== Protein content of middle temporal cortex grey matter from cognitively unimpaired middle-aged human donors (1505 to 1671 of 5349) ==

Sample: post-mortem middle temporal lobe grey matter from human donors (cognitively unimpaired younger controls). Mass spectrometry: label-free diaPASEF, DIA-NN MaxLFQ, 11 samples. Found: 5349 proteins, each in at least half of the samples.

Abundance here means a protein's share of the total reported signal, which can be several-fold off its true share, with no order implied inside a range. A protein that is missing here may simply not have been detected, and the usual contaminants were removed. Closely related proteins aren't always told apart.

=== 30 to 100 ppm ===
* A6NM71 – readthrough, PRA1 family protein
* AASDHPPT – L-aminoadipate-semialdehyde dehydrogenase-phosphopantetheinyl transferase [Q9NRN7]
* ACOT2 – Acyl-coenzyme A thioesterase 2, mitochondrial [P49753]
* ACSL3 – Fatty acid CoA ligase Acsl3 [O95573]
* ACTR10 – Actin-related protein 10 [Q9NZ32]
* ADAP1 – Arf-GAP with dual PH domain-containing protein 1 [O75689]
* AGPAT5 – 1-acyl-sn-glycerol-3-phosphate acyltransferase epsilon [Q9NUQ2]
* AIMP2 – Aminoacyl tRNA synthase complex-interacting multifunctional protein 2 [Q13155]
* AIP – AH receptor-interacting protein [O00170]
* AKAP5 – A-kinase anchor protein 5 [P24588]
* ALDH3A2 – Aldehyde dehydrogenase family 3 member A2 [P51648]
* ANKFY1 – Rabankyrin-5 [Q9P2R3]
* ANKMY2 – Ankyrin repeat and MYND domain-containing protein 2 [Q8IV38]
* ANP32A – Acidic leucine-rich nuclear phosphoprotein 32 family member A [P39687]
* API5 – Apoptosis inhibitor 5 [Q9BZZ5]
* APOOL – MICOS complex subunit MIC27 [Q6UXV4]
* ARFIP2 – Arfaptin-2 [P53365]
* ATAT1 – Alpha-tubulin N-acetyltransferase 1 [Q5SQI0]
* ATG3 – Ubiquitin-like-conjugating enzyme ATG3 [Q9NT62]
* BCAS3 – BCAS3 microtubule associated cell migration factor [Q9H6U6]
* BLVRA – Biliverdin reductase A [P53004]
* BRSK2 – Serine/threonine-protein kinase BRSK2 [Q8IWQ3]
* C1QC – Complement C1q subcomponent subunit C [P02747]
* CAB39L – Calcium-binding protein 39-like [Q9H9S4]
* CACNG8 – Voltage-dependent calcium channel gamma-8 subunit [Q8WXS5]
* CAMKK2 – Calcium/calmodulin-dependent protein kinase kinase 2 [Q96RR4]
* CAPRIN1 – Caprin-1 [Q14444]
* CAPZA1 – F-actin-capping protein subunit alpha-1 [P52907]
* CARS1 – Cysteine--tRNA ligase, cytoplasmic [P49589]
* CCDC88A – Girdin [Q3V6T2]
* CCNY – Cyclin-Y [Q8ND76]
* CEP170B – Centrosomal protein of 170 kDa protein B [Q9Y4F5]
* CFL2 – Cofilin-2 [Q9Y281]
* CHMP6 – Charged multivesicular body protein 6 [Q96FZ7]
* CIT – Isoform of O14578, Citron rho-interacting serine/threonine kinase [A0A7I2V4H7]
* CKAP4 – Cytoskeleton-associated protein 4 [Q07065]
* CMAS – N-acylneuraminate cytidylyltransferase [Q8NFW8]
* CNN3 – Calponin-3 [Q15417]
* CNTN2 – Contactin-2 [Q02246]
* CPT1A – Carnitine O-palmitoyltransferase 1, liver isoform [P50416]
* CSNK2B – Casein kinase II subunit beta [P67870]
* CTNND1 – Catenin delta-1 [O60716]
* CYFIP1 – Cytoplasmic FMR1-interacting protein 1 [Q7L576]
* DAP3 – Small ribosomal subunit protein mS29 [P51398]
* DDX3X – ATP-dependent RNA helicase DDX3X [O00571]
* DECR1 – 2,4-dienoyl-CoA reductase [(3E)-enoyl-CoA-producing], mitochondrial [Q16698]
* DGLUCY – D-glutamate cyclase, mitochondrial [Q7Z3D6]
* DLGAP3 – Disks large-associated protein 3 [O95886]
* DNM2 – Dynamin-2 [P50570]
* DSP – Desmoplakin [P15924]
* DST – Isoform of Q03001, Dystonin [A0A7P0T890]
* ECH1 – Delta(3,5)-Delta(2,4)-dienoyl-CoA isomerase, mitochondrial [Q13011]
* EIF3A – Eukaryotic translation initiation factor 3 subunit A [Q14152]
* EIF3C – Eukaryotic translation initiation factor 3 subunit C [Q99613]
* EIF4G1 – Eukaryotic translation initiation factor 4 gamma 1 [Q04637]
* EIF4G3 – Isoform of O43432, Eukaryotic translation initiation factor 4 gamma 3 [A0A0U1RQK7]
* EMD – Emerin [P50402]
* ERMN – Ermin [Q8TAM6]
* ERP44 – Endoplasmic reticulum resident protein 44 [Q9BS26]
* ESYT2 – Isoform of A0FGR8, Extended synaptotagmin 2 [H7BXI1]
* FAIM2 – Protein lifeguard 2 [Q9BWQ8]
* FAM210A – Protein FAM210A [Q96ND0]
* FAM98B – Protein FAM98B [Q52LJ0]
* FBXO2 – F-box only protein 2 [Q9UK22]
* FSD1 – Fibronectin type III and SPRY domain-containing protein 1 [Q9BTV5]
* GLOD4 – Glyoxalase domain-containing protein 4 [Q9HC38]
* GSTT1 – Glutathione S-transferase theta-1 [P30711]
* HEBP1 – Heme-binding protein 1 [Q9NRV9]
* HIBCH – 3-hydroxyisobutyryl-CoA hydrolase, mitochondrial [Q6NVY1]
* HMGB1 – High mobility group protein B1 [P09429]
* HSD17B10 – 3-hydroxyacyl-CoA dehydrogenase type-2 [Q99714]
* IQGAP1 – Ras GTPase-activating-like protein IQGAP1 [P46940]
* ITGB2 – Isoform of P05107, Integrin beta [A0A494C0X7]
* ITPR1 – Inositol 1,4,5-trisphosphate-gated calcium channel ITPR1 [Q14643]
* KCNMA1 – Isoform of Q12791, Calcium-activated potassium channel subunit alpha-1 [A0A1W2PP26]
* KIF1B – Kinesin-like protein KIF1B [O60333]
* KIF21B – Kinesin-like protein KIF21B [O75037]
* LAMP5 – Lysosome-associated membrane glycoprotein 5 [Q9UJQ1]
* LGI3 – Leucine-rich repeat LGI family member 3 [Q8N145]
* LRSAM1 – E3 ubiquitin-protein ligase LRSAM1 [Q6UWE0]
* LY6H – Lymphocyte antigen 6H [O94772]
* MAP1S – Microtubule-associated protein 1S [Q66K74]
* MARS1 – Methionine--tRNA ligase, cytoplasmic [P56192]
* MAT2B – Methionine adenosyltransferase 2 subunit beta [Q9NZL9]
* MINK1 – Misshapen-like kinase 1 [Q8N4C8]
* MLEC – Malectin [Q14165]
* MMUT – Methylmalonyl-CoA mutase, mitochondrial [P22033]
* NAE1 – NEDD8-activating enzyme E1 regulatory subunit [Q13564]
* NHERF1 – Na(+)/H(+) exchange regulatory cofactor NHE-RF1 [O14745]
* NIT1 – Deaminated glutathione amidase [Q86X76]
* NRBP1 – Nuclear receptor-binding protein [Q9UHY1]
* NUDCD1 – NudC domain-containing protein 1 [Q96RS6]
* NUMB – Protein numb homolog [P49757]
* OPALIN – Opalin [Q96PE5]
* OXSR1 – Serine/threonine-protein kinase OSR1 [O95747]
* PIK3R1 – Phosphatidylinositol 3-kinase regulatory subunit alpha [P27986]
* PLS3 – Plastin-3 [P13797]
* PMVK – Phosphomevalonate kinase [Q15126]
* PPIL1 – Peptidyl-prolyl cis-trans isomerase-like 1 [Q9Y3C6]
* PPP1CC – Serine/threonine-protein phosphatase PP1-gamma catalytic subunit [P36873]
* PPP1R9B – Neurabin-2 [Q96SB3]
* PPP2R5A – Serine/threonine-protein phosphatase 2A 56 kDa regulatory subunit alpha isoform [Q15172]
* PREPL – Prolyl endopeptidase-like [Q4J6C6]
* PRKAR1A – cAMP-dependent protein kinase type I-alpha regulatory subunit [P10644]
* PRKCSH – Isoform of P14314, Glucosidase 2 subunit beta [K7ELL7]
* PRKDC – DNA-dependent protein kinase catalytic subunit [P78527]
* PRRT1 – Proline-rich transmembrane protein 1 [Q99946]
* PRRT3 – Proline-rich transmembrane protein 3 [Q5FWE3]
* PSMB2 – Proteasome subunit beta type-2 [P49721]
* PSMD1 – 26S proteasome non-ATPase regulatory subunit 1 [Q99460]
* PSPC1 – Paraspeckle component 1 [Q8WXF1]
* PTPRE – Receptor-type tyrosine-protein phosphatase epsilon [P23469]
* RAB21 – Ras-related protein Rab-21 [Q9UL25]
* RAB3GAP2 – Rab3 GTPase-activating protein non-catalytic subunit [Q9H2M9]
* RAB8B – Ras-related protein Rab-8B [Q92930]
* RAPGEF2 – Rap guanine nucleotide exchange factor 2 [Q9Y4G8]
* RASAL2 – Ras GTPase-activating protein nGAP [Q9UJF2]
* RB1CC1 – RB1-inducible coiled-coil protein 1 [Q8TDY2]
* RDH14 – Retinol dehydrogenase 14 [Q9HBH5]
* RIMS1 – Regulating synaptic membrane exocytosis protein 1 [Q86UR5]
* RO60 – RNA-binding protein RO60 [P10155]
* RPL14 – Large ribosomal subunit protein eL14 [P50914]
* RPS20 – Small ribosomal subunit protein uS10 [P60866]
* RPS23 – Small ribosomal subunit protein uS12 [P62266]
* RPS26 – Small ribosomal subunit protein eS26 [P62854]
* RPS6KA2 – Ribosomal protein S6 kinase alpha-2 [Q15349]
* RRAGA – Ras-related GTP-binding protein A [Q7L523]
* RYR2 – Ryanodine receptor 2 [Q92736]
* SCAMP3 – Secretory carrier-associated membrane protein 3 [O14828]
* SCN3A – Sodium channel protein type 3 subunit alpha [Q9NY46]
* SCO1 – Protein SCO1 homolog, mitochondrial [O75880]
* SDCBP – Syntenin-1 [O00560]
* SGTA – Small glutamine-rich tetratricopeptide repeat-containing protein alpha [O43765]
* SHTN1 – Shootin-1 [A0MZ66]
* SIRT5 – NAD-dependent protein deacylase sirtuin-5, mitochondrial [Q9NXA8]
* SLC16A1 – Monocarboxylate transporter 1 [P53985]
* SLC27A4 – Long-chain fatty acid transport protein 4 [Q6P1M0]
* SLC7A14 – Solute carrier family 7 member 14 [Q8TBB6]
* SMARCC2 – SWI/SNF complex subunit SMARCC2 [Q8TAQ2]
* SMS – Spermine synthase [P52788]
* SNCG – Gamma-synuclein [O76070]
* SNX2 – Sorting nexin-2 [O60749]
* SPTBN4 – Spectrin beta chain, non-erythrocytic 4 [Q9H254]
* STK32C – Serine/threonine-protein kinase 32C [Q86UX6]
* STUM – Protein stum homolog [Q69YW2]
* STXBP2 – Syntaxin-binding protein 2 [Q15833]
* STXBP3 – Syntaxin-binding protein 3 [O00186]
* STXBP5L – Isoform of Q9Y2K9, Syntaxin binding protein 5L [E9PFI2]
* TBC1D17 – TBC1 domain family member 17 [Q9HA65]
* TBCD – Isoform of Q9BTW9, Tubulin-specific chaperone D [A0A804HJY5]
* TK2 – Thymidine kinase 2, mitochondrial [O00142]
* TMED9 – Transmembrane emp24 domain-containing protein 9 [Q9BVK6]
* TMEM63A – Mechanosensitive cation channel TMEM63A [O94886]
* TMPO – Lamina-associated polypeptide 2, isoforms beta/gamma [P42167]
* TOMM22 – Mitochondrial import receptor subunit TOM22 homolog [Q9NS69]
* TPD52L2 – Tumor protein D54 [O43399]
* TPT1 – Translationally-controlled tumor protein [P13693]
* TRA2A – Transformer-2 protein homolog alpha [Q13595]
* TRIM28 – Transcription intermediary factor 1-beta [Q13263]
* TSG101 – Tumor susceptibility gene 101 protein [Q99816]
* TXNRD1 – Thioredoxin reductase 1, cytoplasmic [Q16881]
* UBE2O – (E3-independent) E2 ubiquitin-conjugating enzyme [Q9C0C9]
* VARS1 – Valine--tRNA ligase [P26640]
* VPS45 – Vacuolar protein sorting-associated protein 45 [Q9NRW7]
* WASF3 – Actin-binding protein WASF3 [Q9UPY6]
* WFS1 – Wolframin [O76024]
* XPO7 – Exportin-7 [Q9UIA9]